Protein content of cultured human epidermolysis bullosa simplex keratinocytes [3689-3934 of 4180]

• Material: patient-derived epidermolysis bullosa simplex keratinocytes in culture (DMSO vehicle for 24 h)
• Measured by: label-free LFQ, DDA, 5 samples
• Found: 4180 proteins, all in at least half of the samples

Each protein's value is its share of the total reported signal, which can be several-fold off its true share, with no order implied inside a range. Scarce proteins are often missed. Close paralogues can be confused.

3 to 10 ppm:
ABHD12; ACADSB; ACP2; ACYP1; ADD3; AFG2B; ALAD; ANKS1A; APLP2; APOOL; ARG2; ARL2.
ARL8A; ARMC8; ARMH3; ATE1; ATG12; ATP2B1; ATP2C1; ATP6AP1; ATP6AP2; ATP6V0A1; ATPAF1; AUP1.
BCAT2; BCKDHA; BCKDHB; BCL9L; BECN1; BLOC1S5; BNIP2; BOD1L1; BUD23; C5orf22; CA13; CARMIL1.
CCDC43; CCDC88A; CCDC9; CCDC91; CD40; CD46; CDC34; CDC42EP4; CDK16; CEP97; CHAF1A; CHID1.
CHUK; CISD3; CNOT11; CNOT7; COA6; COG8; COL4A1; COMMD10; COMMD6; COX7A2; CTNNAL1; CXorf38.
DCTN5; DDAH2; DDHD2; DHTKD1; DHX8; DMAC2; DNAJB4; DNAJB6; DOCK9; DUS3L; DUSP12; ECM1.
EFEMP1; EHHADH; EIF2D; ELMOD2; EPHX1; EPN2; ERGIC2; EXOC3; FAM118B; FAM210A; FAM210B; FCHO2.
FKBP14; FPGT; GALT; GAN; GBP1; GEMIN6; GFER; GHITM; GINS3; GON7; GRB7; GTF2E2.
GTF3C1; GTF3C3; HAUS1; HAUS4; HAUS5; HDAC7; HDGFL3; HDHD2; HPSE; HS2ST1; HSF1; HSPA13.
HTT; IFT74; INPP4A; INTS10; ISOC2; KCTD5; KNL1; KRT9; L2HGDH; LACTB; LAGE3; LAMA5.
LEMD3; LGALS3BP; LIG1; LTV1; MALT1; MAPKAPK3; MARCHF5; MASTL; MDN1; MED18; MED24; MED29.
METTL2B/METTL2A; METTL5; MFGE8; MINPP1; MNAT1; MOB3B; MPC2; MRM3; MRPL52; MRPL57; MRPS18C; MSH3.
MSI2; MTIF2; NAA20; NAA40; NCAPG2; NDE1; NDUFA4; NDUFAF3; NDUFB1; NDUFC1; NFXL1; NMNAT1.
NRAS; NT5C3B; NUB1; NUP42; NYNRIN; P3H4; PCYOX1L; PDCD2; PDXP; PGGT1B; PHC2; PHLDA1.
PLA2G4A; POLA1; POLR1F; POMP; PPP1R10; PPP1R3D; PPP3CC; PTGR2; PTPN23; PTPRE; PTRH1; Q6ZSR9 (Uncharacterized protein FLJ45252).
RAB12; RAB31; RAB9A; RABGEF1; RABIF; RARS2; RBBP5; RFK; RIOX2; RLIG1; RMC1; RNASEH2C.
RNF2; RP2; RPIA; RPRD2; RPUSD2; RXRA/RXRG; SCFD2; SCRN3; SDE2; SEC62; SH2D4A; SH3PXD2A.
SLC35B2; SMAD3; SMAD5; SMYD2; SNTB2; SNX7; SPOUT1; SPTLC2; SRR; STIM1; STX8; TAGLN3.
TARBP2; TFB2M; THBD; TIMM10B; TLE1/TLE2; TLK2; TMED8; TMEM126A; TNFAIP3; TNFRSF10B; TRAPPC13; TRAPPC2B/TRAPPC2.
TRRAP; TRUB1; TTF2; TUBGCP4; UBAC1; UBE2Q1; UBE2T; URM1; USP4; USP48; VKORC1L1; VPS35L.
WDR46; WDR89; XIAP; YEATS4; ZC3H13; ZMYM2.